# CTHT_0054820 (Phosphoribosylaminoimidazole carboxylase) in Chaetomium thermophilum [G0SBU5]

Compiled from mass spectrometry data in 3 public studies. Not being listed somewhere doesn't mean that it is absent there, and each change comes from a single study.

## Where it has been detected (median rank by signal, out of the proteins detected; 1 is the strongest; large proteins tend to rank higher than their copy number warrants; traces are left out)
• mycelium [rank 840 of 3700 (1 study)]
• cultured cells [rank 1200 of 5000 (1 study)]

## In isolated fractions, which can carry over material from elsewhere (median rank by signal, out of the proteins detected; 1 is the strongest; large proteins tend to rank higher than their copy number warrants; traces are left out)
• cultured cells, high-molecular-weight SEC fractions [rank 240 of 3000 (1 study)]